LAC1 (Ceramide synthase LAC1), Saccharomyces cerevisiae

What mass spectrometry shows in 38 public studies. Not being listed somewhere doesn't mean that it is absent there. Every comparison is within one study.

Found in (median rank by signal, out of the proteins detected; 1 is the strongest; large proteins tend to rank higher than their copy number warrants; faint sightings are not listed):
- cultured cells | rank 1800 of 3800 (27 studies, middle half 1600 to 2300)

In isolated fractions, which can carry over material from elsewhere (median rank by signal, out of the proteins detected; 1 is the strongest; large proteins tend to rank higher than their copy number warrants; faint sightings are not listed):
- cultured cells, ER membranes, Elo3 immunoisolation | rank 280 of 2100 (1 study)
- cultured cells, ER membranes, Rtn1 immunoisolation | rank 260 of 1600 (1 study)
- cultured cells, 6,000 g pellet | rank 580 of 4000 (1 study)
- cultured cells, vacuolar membrane | rank 680 of 2600 (1 study)
- cultured cells, mitochondria | rank 800 of 3000 (1 study)
- cultured cells, 1,000 g pellet | rank 930 of 3900 (1 study)
- cultured cells, carbonate-washed membranes | rank 830 of 2900 (1 study)
- cultured cells, 3,000 g pellet | rank 980 of 3900 (1 study)
- cultured cells, 12,000 g pellet | rank 960 of 3600 (1 study)

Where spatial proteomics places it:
- endoplasmic reticulum | yeast cells

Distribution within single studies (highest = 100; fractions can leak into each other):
- fractions of cultured cells: ER membranes, Rtn1 immunoisolation 100, carbonate-washed membranes 19, crude membranes 8, whole 3
- fractions of cultured cells: 100 kDa filter retentate 100, 30 kDa filter retentate 61, 50 kDa filter retentate 39
- fractions of cultured cells: 6,000 g pellet 100, 3,000 g pellet 54, 1,000 g pellet 52, 12,000 g pellet 34, down to 78,000 g pellet 5

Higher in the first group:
- Saccharomyces cerevisiae cells; 37 °C for 60 min vs 25 °C, wild type: 1.9-fold (n=3)

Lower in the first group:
- chromatin fraction of alpha-factor G1-arrested Saccharomyces cerevisiae cells; Zeocin vs untreated, in wild-type cells: 1.9-fold (n=3)
- Saccharomyces cerevisiae cells; Hsf1 depletion with Msn2/Msn4 deletion vs wild type, at 37 °C for 60 min: 2.5-fold (n=3)
- clarified lysate of Saccharomyces cerevisiae BY4742 cells from log-phase culture; desiccated and rehydrated soluble fraction vs total lysate: 2.3-fold (n=3)

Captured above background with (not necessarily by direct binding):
- cobalt-affinity pull-downs from UV-irradiated Saccharomyces cerevisiae W303 cells; His-Hsc82 pull-down vs untagged strain pull-down: quantified only in His-Hsc82 WT (n=3)
- GFP-trap pull-downs from Saccharomyces cerevisiae W303 cells; Mcm4-GFP pull-down vs untagged control, both untreated: 2.8-fold (n=4)
- GFP-trap pull-downs from Saccharomyces cerevisiae W303 cells; Mcm4-GFP pull-down vs untagged control, both with MMS: 2.5-fold (n=3)

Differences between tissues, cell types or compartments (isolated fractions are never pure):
- Saccharomyces cerevisiae cells expressing Elo3 bait grown in SCD complete medium; Elo3-isolated ER membranes vs whole cell lysate: 24-fold higher (n=3)
- Saccharomyces cerevisiae cells expressing Rtn1 bait grown in SCD complete medium; Rtn1-isolated ER membranes vs whole cell lysate: 19-fold higher (n=3)

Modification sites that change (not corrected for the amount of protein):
- S397 phosphorylation (P28496): Saccharomyces cerevisiae wild-type cells grown in synthetic dextrose complete medium; nitrogen starvation vs exponential growth, wild type: 3.1-fold lower (n=6)
- S58 phosphorylation (P28496): Saccharomyces cerevisiae wild-type cells grown in synthetic dextrose complete medium; nitrogen starvation vs exponential growth, wild type: 3.3-fold lower (n=6)
- S7 phosphorylation (P28496): Saccharomyces cerevisiae wild-type cells grown in synthetic dextrose complete medium; nitrogen starvation vs exponential growth, wild type: 2-fold higher (n=6)
- S9 phosphorylation (P28496): Saccharomyces cerevisiae wild-type cells grown in synthetic dextrose complete medium; nitrogen starvation vs exponential growth, wild type: 2.4-fold higher (n=6)